== FUT9 (4-galactosyl-N-acetylglucosaminide 3-alpha-L-fucosyltransferase 9) in Homo sapiens ==

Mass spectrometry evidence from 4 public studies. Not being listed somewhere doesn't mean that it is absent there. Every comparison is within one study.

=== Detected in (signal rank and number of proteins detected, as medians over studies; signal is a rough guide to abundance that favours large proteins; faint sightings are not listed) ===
- cortical organoids — no. 3500 of 6100 (1 study)
- TT cells — no. 4700 of 8100 (1 study)
- Merkel cell carcinoma xenograft tumor (Homo sapiens with Mus musculus) — no. 5600 of 11000 (1 study)
- prefrontal cortex — no. 5700 of 8500 (1 study)

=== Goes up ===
- 10-week cortical organoids differentiated from human induced pluripotent stem cells vs human induced pluripotent stem cells (UCLiOO017-A-1 line); cortical organoids (IDMA medium) vs undifferentiated iPSCs: quantified only in IDMA organoid (n=3)
- 10-week cortical organoids differentiated from human induced pluripotent stem cells vs human induced pluripotent stem cells (UCLiOO017-A-1 line); cortical organoids (BrainPhys medium) vs undifferentiated iPSCs: quantified only in BrainPhys organoid (n=3)